## Schizosaccharomyces pombe ria1, Ribosome assembly protein 1 [O74945]

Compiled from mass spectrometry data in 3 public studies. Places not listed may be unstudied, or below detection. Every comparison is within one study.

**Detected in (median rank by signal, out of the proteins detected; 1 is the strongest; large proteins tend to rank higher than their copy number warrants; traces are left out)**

cultured cells | rank 1600 of 3000 (2 studies)

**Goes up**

thiamine (6 h, slp1 repression) vs 0 h, in fission yeast p41-nmt1:slp1 cells grown in EMM: 1.6× (n=4)

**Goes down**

phosphate-free medium for 24 h vs before starvation, in Schizosaccharomyces pombe whole-cell lysates: 1.3×